== Ribosome-releasing factor 2, mitochondrial (GFM2), Homo sapiens (entries 1 to 255 of 510) ==

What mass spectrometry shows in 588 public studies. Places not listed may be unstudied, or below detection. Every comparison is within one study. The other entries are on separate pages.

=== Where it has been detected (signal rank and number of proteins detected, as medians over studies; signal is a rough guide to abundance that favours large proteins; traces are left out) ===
• myotubes: #150 of 4800 (1 study)
• iPSC-derived midbrain progenitor cells: #350 of 6700 (1 study)
• feces (microbial community with Homo sapiens): #100 of 170 (1 study)
• D283 Med cells: #1100 of 9600 (1 study)
• GSC456 glioblastoma stem cells: #950 of 7000 (1 study)
• PSN1 cells: #1400 of 8900 (1 study)
• astrocytes (Homo sapiens with Severe acute respiratory syndrome coronavirus 2): #1200 of 5600 (1 study)
• astrocytes (Homo sapiens with Human immunodeficiency virus 1 with Severe acute respiratory syndrome coronavirus 2): #1200 of 5600 (1 study)
• CD8+ CAR-T cells: #1300 of 6400 (1 study)
• PNT1A cells: #1300 of 5300 (1 study)
• proximal tubular epithelial cells: #1400 of 6400 (1 study)
• BE(2)-C cells: #1500 of 7400 (1 study)
• VM-Cub-1 cells: #900 of 2400 (1 study)
• kidney tubules: #1300 of 5000 (1 study)
• SK-BR-3 cells: #1400 of 5600 (1 study)
• LP-1 cells: #1700 of 8100 (1 study)
• A-498 cells: #1600 of 7400 (1 study)
• NCI-H929 cells: #1700 of 8500 (1 study)
• astrocytes: #1400 of 5600 (1 study)
• heart left ventricle: #1600 of 6800 (2 studies, 1400 to 1800)
• LNCaP cells: #1500 of 6000 (7 studies, 660 to 2000)
• K029A cells: #1600 of 6600 (1 study)
• PEO1 cells: #1600 of 6300 (1 study)
• HFFF-TERT fibroblasts (Homo sapiens with human cytomegalovirus): #1600 of 5800 (1 study)
• kidney tubulointerstitium: #1800 of 6800 (1 study)
• JJN-3 cells: #2100 of 8400 (1 study)
• kidney cortex: #1800 of 6200 (1 study)
• iPSC-derived astrocytes: #1900 of 6800 (3 studies, 810 to 2800)
• valve interstitial cells: #2000 of 7600 (1 study)
• fibroblasts (Homo sapiens with Human betaherpesvirus 5): #1900 of 6900 (1 study)
• HMC3 cells: #2100 of 8100 (2 studies, 1500 to 2700)
• cardiac organoids: #1700 of 5200 (2 studies, 660 to 2800)
• N/TERT-1 keratinocytes: #2000 of 6900 (1 study)
• dermal fibroblasts: #1900 of 6200 (4 studies, 1400 to 5300)
• BLM cells: #2100 of 7700 (1 study)
• TT cells: #2200 of 8100 (1 study)
• THP-1 macrophages (Homo sapiens with Vaccinia virus): #2100 of 7200 (1 study)
• AMO-1 cells: #1800 of 5300 (1 study)
• SK-MEL-147 cells: #2200 of 8000 (1 study)
• SU.86.86 cells: #2200 of 7900 (1 study)
• MDA-MB-231-LM2 cells: #1900 of 5600 (1 study)
• cultured breast cell line: #2100 of 6900 (1 study)
• SNU-C5 cells (Homo sapiens with Escherichia coli): #2500 of 9100 (1 study)
• Merkel cell carcinoma xenograft tumor (Homo sapiens with Mus musculus): #2700 of 11000 (1 study)
• 92-1 cells: #1400 of 2900 (1 study)
• A431 cells: #2300 of 8000 (2 studies, 2000 to 2600)
• T-REx-293 cells: #2500 of 8900 (1 study)
• 2-cell embryo: #2100 of 6100 (1 study)
• NB1 cells: #2500 of 8300 (2 studies, 1000 to 3900)
• RC-K8 cells: #2400 of 7800 (1 study)
• low-grade serous ovarian carcinoma cell lines: #2000 of 5500 (1 study)
• pericytes: #2200 of 6500 (1 study)
• SNU-C5 cells: #2400 of 8000 (1 study)
• RT-112 cells: #1400 of 2600 (1 study)
• cancer cell lines: #2300 of 6900 (2 studies, 1700 to 2900)
• LNCaP AI cells: #2200 of 6700 (1 study)
• low-grade serous ovarian cancer cells: #1600 of 3400 (1 study)
• mammary epithelial and breast cancer cell lines: #1800 of 4300 (1 study)
• glioblastoma stem cells: #1400 of 2500 (1 study)
• UPMM3 cells: #1600 of 3200 (1 study)
• urothelial tumor cells: #1700 of 3700 (1 study)
• DAOY cells: #2300 of 7000 (1 study)
• MD55A3 cells: #2400 of 7700 (1 study)
• NCI-H1975 cells: #2500 of 7900 (1 study)
• nasal epithelium ALI culture: #1800 of 4300 (1 study)
• Hep3B2.1-7 cells: #2300 of 6600 (1 study)
• pancreatic cancer cells: #2200 of 6300 (3 studies, 1900 to 2800)
• SNU-423 cells: #2300 of 6600 (1 study)
• Flp-In T-REx 293 cells: #2600 of 8300 (1 study)
• cardiac microtissues: #1500 of 2800 (1 study)
• BJ fibroblasts: #1400 of 2500 (1 study)
• craniopharyngioma: #2100 of 5300 (1 study)
• germinal vesicle oocytes: #2200 of 6000 (1 study)
• induced neurons: #2500 of 7600 (3 studies, 2500 to 3900)
• right atrium: #2100 of 5200 (2 studies, 2000 to 2200)
• Calu-3 cells (Homo sapiens with Severe acute respiratory syndrome coronavirus 2): #2600 of 7400 (3 studies, 2600 to 3000)
• nasal epithelium ALI culture (Homo sapiens with Severe acute respiratory syndrome coronavirus 2): #2000 of 4300 (1 study)
• adipocytes: #1700 of 3000 (1 study)
• SW1463 cells: #2800 of 8600 (1 study)
• iPSC-derived cardioids: #2000 of 4600 (1 study)
• iPSC-derived cardiomyocytes: #2400 of 6200 (5 studies, 1600 to 3500)
• HCCLM3 cells: #2300 of 5800 (1 study)
• SCaBER cells: #2200 of 5400 (1 study)
• MCF10A cells: #2600 of 7200 (5 studies, 1300 to 4300)
• Calu-3 cells: #2600 of 7400 (2 studies, 2200 to 3000)
• keratinocytes: #1900 of 3900 (2 studies, 1300 to 2600)
• OCI-Ly1 cells: #2800 of 7900 (1 study)
• HBLAK cells: #1500 of 2400 (1 study)
• induced hepatocytes: #2400 of 5900 (1 study)
• bladder cancer cell lines: #2200 of 4900 (1 study)
• TEX cells: #2600 of 6800 (1 study)
• SK-N-SH cells (Homo sapiens with Severe acute respiratory syndrome coronavirus 2): #2200 of 4600 (1 study)
• pericytes (Homo sapiens with Severe acute respiratory syndrome coronavirus 2): #2600 of 6500 (1 study)
• pericytes (Homo sapiens with Human immunodeficiency virus 1 with Severe acute respiratory syndrome coronavirus 2): #2600 of 6500 (1 study)
• MKN45 cells: #1600 of 2400 (1 study)
• H1299 cells: #2800 of 7500 (2 studies, 2100 to 3500)
• lymphoma cell lines: #3100 of 9100 (1 study)
• HaCaT cells (Homo sapiens with Human alphaherpesvirus 1): #2600 of 6600 (1 study)
• Huh7 cells (Homo sapiens with Severe acute respiratory syndrome coronavirus 2): #2800 of 7600 (1 study)
• Huh7 cells (Homo sapiens with SARS coronavirus): #2600 of 6500 (1 study)
• patient-derived tumoroids: #2600 of 6600 (1 study)
• OVCAR-3 cells: #3000 of 8700 (2 studies, 1700 to 4300)
• left atrium: #2400 of 5300 (1 study)
• LPS141 cells: #3000 of 8200 (1 study)
• iPSC-derived neurons: #2800 of 7500 (4 studies, 2700 to 4400)
• HPAC cells: #2600 of 6100 (1 study)
• OV231 cells: #2800 of 7200 (1 study)
• NCI-H292 cells: #2500 of 6000 (1 study)
• KYSE-270 cells: #3000 of 8300 (1 study)
• HCT-15 cells: #2400 of 5400 (1 study)
• mesenchymal stem cells: #2800 of 7200 (2 studies, 1500 to 4100)
• mesangial cells: #2800 of 6800 (1 study)
• BT-20 cells: #3000 of 8100 (1 study)
• Caco-2 cells: #2800 of 7100 (2 studies, 2700 to 2900)
• Caco-2 cells (Homo sapiens with Severe acute respiratory syndrome coronavirus 2): #2900 of 7400 (1 study)
• MDA-MB-415 cells: #2100 of 4000 (1 study)
• SaOS-2 cells: #2800 of 7000 (1 study)
• liver spheroids: #2600 of 5900 (1 study)
• skin tumor: #2700 of 6500 (1 study)
• MEG-01 cells: #2900 of 7300 (2 studies)
• prefrontal cortex: #3100 of 8500 (1 study)
• occipital artery: #2200 of 4200 (1 study)
• KCNR cells: #3200 of 8700 (1 study)
• bone marrow plasma cells: #2400 of 4900 (2 studies, 1700 to 3200)
• HPNE cells: #2400 of 4900 (1 study)
• OPM-2 cells: #3100 of 8100 (1 study)
• Ewing sarcoma cells: #2900 of 7300 (1 study)
• COR-L24 cells: #3200 of 8500 (1 study)
• iPSC-derived macrophages: #3300 of 9100 (1 study)
• Huh1 cells: #2600 of 5900 (2 studies, 1800 to 3500)
• KM12C cells: #2900 of 6800 (1 study)
• RKO cells: #2800 of 6500 (6 studies, 1300 to 4700)
• heart: #2300 of 4300 (2 studies, 1500 to 3000)
• UPMD2 cells: #2000 of 3200 (1 study)
• A549 cells (Homo sapiens with Influenza A virus): #3300 of 8800 (2 studies, 2400 to 4200)
• NCI-H660 cells: #3400 of 9500 (1 study)
• MCF-7 cells: #3000 of 7300 (14 studies, middle half 2900 to 3800)
• cholangiocytes: #3000 of 7500 (1 study)
• prostate cancer cells: #3000 of 7100 (3 studies, 840 to 3600)
• 22Rv1 cells: #2700 of 6000 (4 studies, 1500 to 3700)
• HFFF-TERT fibroblasts (Homo sapiens with Human betaherpesvirus 5): #3000 of 7000 (2 studies, 2500 to 3400)
• hepatocytes: #2400 of 4500 (3 studies, 2100 to 2500)
• limbal epithelial stem cells: #2300 of 4100 (1 study)
• interventricular septum: #2600 of 5400 (1 study)
• Hs 578T cells: #2600 of 5500 (1 study)
• A549 cells (Homo sapiens with Severe acute respiratory syndrome coronavirus 2): #2800 of 6000 (2 studies, 2500 to 3100)
• A549 cells (Homo sapiens with Simian adenovirus Y25 with Severe acute respiratory syndrome coronavirus 2): #2900 of 6400 (1 study)
• MIA PaCa-2 cells: #2800 of 6100 (8 studies, middle half 2300 to 3300)
• 293T cells: #3100 of 7600 (1 study)
• MM.1S cells: #2900 of 6400 (6 studies, 2000 to 3900)
• NALM-6 cells: #3300 of 8100 (1 study)
• iPSC-derived endothelial cells: #3000 of 6700 (1 study)
• differentiated neurons: #2100 of 3200 (1 study)
• 293T cells (Homo sapiens with Severe acute respiratory syndrome coronavirus 2): #3200 of 7600 (1 study)
• granulosa cells: #2500 of 4600 (1 study)
• RH36 cells: #2400 of 4300 (1 study)
• U2OS cells: #3000 of 6700 (9 studies, middle half 2500 to 3800)
• PLB-985 cells: #2800 of 5900 (1 study)
• MEL202 R625G-DEG cells: #3300 of 7900 (1 study)
• MAST109 cells: #3400 of 8700 (1 study)
• mammary xenograft tumor (Homo sapiens with Mus musculus): #3300 of 8100 (1 study)
• prostate tumor orthograft (Homo sapiens with Mus musculus): #2000 of 3000 (1 study)
• HepAD38 cells: #2500 of 4400 (1 study)
• iPSC-derived cortical neurons: #2500 of 4600 (1 study)
• neural progenitor cells: #2600 of 4900 (2 studies, 1100 to 4100)
• SH-SY5Y cells: #3300 of 8000 (10 studies, middle half 3000 to 3800)
• MDA-MB-231 cells: #2900 of 6000 (14 studies, middle half 2200 to 4300)
• iPSC-derived neural cells: #3400 of 8300 (1 study)
• AsPC-1 cells: #3000 of 6700 (1 study)
• HT-1080 cells: #3400 of 8500 (2 studies, 3300 to 3600)
• urothelial cells (Homo sapiens with BK polyomavirus): #3200 of 7500 (1 study)
• UPMM2 cells: #2000 of 3000 (1 study)
• Huh7 cells (Homo sapiens with MERS coronavirus): #3100 of 6900 (1 study)
• OVCAR-8 cells: #3000 of 6300 (2 studies, 1500 to 4400)
• A673 cells: #3000 of 6300 (1 study)
• hepatocyte spheroids: #2100 of 3100 (1 study)
• SK-N-BE(2) cells: #3100 of 6600 (2 studies, 2700 to 3400)
• SK-MEL-28 cells: #3900 of 11000 (1 study)
• GP2d cells: #3100 of 6700 (1 study)
• A549 cells: #3200 of 7300 (18 studies, middle half 2700 to 4200)
• RD cells: #3300 of 7700 (2 studies, 2400 to 4300)
• urothelial cells: #3300 of 7500 (1 study)
• iPSC-derived neuronal cells: #3300 of 7600 (1 study)
• KBM-7 cells: #3300 of 7500 (1 study)
• organotypic epidermis: #3100 of 6700 (1 study)
• KM12L4a cells: #2900 of 5600 (1 study)
• THP-1 macrophages: #3000 of 6300 (2 studies, 2200 to 3800)
• LUHMES cells: #2600 of 4700 (2 studies, 2100 to 3100)
• H226 cells: #2200 of 3100 (1 study)
• left ventricle: #2700 of 5000 (5 studies, 2200 to 3700)
• SK-MEL-2 cells: #3100 of 6600 (1 study)
• BT-549 cells: #3300 of 7200 (2 studies, 2700 to 3900)
• DU145 cells: #3000 of 6000 (1 study)
• WaGa cells (Homo sapiens with Merkel cell polyomavirus): #2500 of 4200 (1 study)
• HEK293 cells: #3300 of 7100 (27 studies, middle half 2800 to 4100)
• NLF cells: #2300 of 3600 (1 study)
• H441 cells: #3400 of 7700 (2 studies, 3200 to 3700)
• colon goblet cells: #3200 of 6800 (1 study)
• HK-2 cells: #2600 of 4600 (2 studies, 2200 to 3100)
• NBL-S cells: #2400 of 3900 (1 study)
• KM12SM cells: #3200 of 6700 (1 study)
• HFFF-TERT fibroblasts: #3200 of 6900 (2 studies, 2900 to 3600)
• liver: #3100 of 6200 (4 studies, 2600 to 3600)
• HFFF-TERT fibroblasts (Homo sapiens with Vaccinia virus): #3300 of 6900 (2 studies, 2900 to 3600)
• OV81.2 cells: #3300 of 7200 (1 study)
• PC-3 cells: #3300 of 6900 (7 studies, 1900 to 4700)
• A375 cells: #3100 of 6000 (9 studies, middle half 2700 to 3700)
• esophagus: #3100 of 6000 (1 study)
• SK-N-BE(2) cells (Homo sapiens with Human alphaherpesvirus 3): #3000 of 5600 (1 study)
• iPSC-derived cardiac cells: #3300 of 6800 (1 study)
• OECM-1 cells: #3300 of 6700 (1 study)
• HEK293T cells: #3200 of 6400 (25 studies, middle half 2500 to 4000)
• myocardium: #3100 of 6000 (1 study)
• HL-60 cells: #2800 of 4800 (2 studies, 2500 to 3000)
• H4 cells: #2900 of 5100 (1 study)
• HepG2 cells: #3400 of 7200 (15 studies, middle half 2800 to 3800)
• Ishikawa cells: #3300 of 6800 (1 study)
• U937 cells: #3200 of 6400 (3 studies, 2100 to 3500)
• Mast97 cells: #3700 of 8700 (1 study)
• 143B cells: #2700 of 4500 (1 study)
• T2 cells: #2800 of 4700 (1 study)
• SK-N-BE(2)-C cells: #2800 of 4700 (1 study)
• HaCaT cells: #3500 of 7500 (4 studies, 2700 to 4800)
• anterior lens capsule: #3000 of 5500 (1 study)
• giant cell tumor of bone cells: #3400 of 7000 (1 study)
• AC16 cells (Homo sapiens with Severe acute respiratory syndrome coronavirus 2): #2700 of 4400 (1 study)
• VL-17A cells: #3200 of 6100 (1 study)
• HEK293A cells: #2700 of 4400 (1 study)
• SIG-M5 cells: #3100 of 5800 (1 study)
• temporal artery: #2700 of 4200 (1 study)
• cultured cancer cells: #3800 of 8300 (1 study)
• glioblastoma cells: #3500 of 7200 (3 studies, 2100 to 4400)
• bone marrow mesenchymal stromal cells: #3100 of 5800 (1 study)
• Panc 10.05 cells: #3100 of 5500 (1 study)
• cancer-associated fibroblasts: #3400 of 6700 (2 studies, 3000 to 3800)
• iPSC-derived astrocytes (Homo sapiens with JC polyomavirus): #3600 of 7600 (1 study)
• cervical squamous cell carcinoma cells: #3300 of 6300 (1 study)
• induced pluripotent stem cells: #3600 of 7800 (13 studies, middle half 3400 to 4600)
• stem cell-derived cardiomyocyte aggregates: #2600 of 4000 (1 study)
• PANC-1 cells: #3700 of 7800 (3 studies, 3600 to 4400)
• VCaP cells: #3300 of 6300 (2 studies, 3100 to 3500)
• gastric cancer cell lines: #3600 of 7500 (1 study)
• AML cells: #3200 of 5800 (2 studies, 2800 to 3500)
• colorectal cancer organoids: #3300 of 6300 (2 studies, 2700 to 3900)
• skin organoid epidermis: #3500 of 7100 (1 study)
• Huh7 cells: #3600 of 7400 (9 studies, middle half 2800 to 4000)
• CD34+ hematopoietic stem/progenitor cells: #3500 of 7000 (1 study)
• CHME3 cells: #2600 of 3800 (1 study)
• intestinal organoid monolayers (Homo sapiens with microbial community): #3400 of 6300 (1 study)
• colon: #3200 of 5600 (2 studies, 2700 to 3700)
• HCT116 cells: #3500 of 6700 (17 studies, middle half 2600 to 3600)
• K562 cells: #3500 of 7000 (15 studies, middle half 3000 to 4100)
• embryonic stem cells: #3800 of 8100 (4 studies, 2400 to 4200)
• HAP1 cells: #3600 of 7100 (10 studies, middle half 2600 to 4000)
• THP-1 cells: #3300 of 6100 (7 studies, 2500 to 4300)